**5564679 (Uncharacterized protein), Aedes aegypti**

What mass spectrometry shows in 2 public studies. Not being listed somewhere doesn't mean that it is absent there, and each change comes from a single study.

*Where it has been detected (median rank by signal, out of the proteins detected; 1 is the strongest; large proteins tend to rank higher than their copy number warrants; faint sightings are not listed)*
  embryo (Aedes aegypti with Wolbachia pipientis) [no. 540 of 1000 (1 study)]

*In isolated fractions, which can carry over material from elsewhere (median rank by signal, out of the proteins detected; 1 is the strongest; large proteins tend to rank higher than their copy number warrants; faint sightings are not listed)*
  ovarian follicle, eggshell [no. 2 of 220 (1 study)]

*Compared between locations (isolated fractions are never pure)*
  early embryo vs testis [Aedes aegypti]: quantified only in embryo (n=3)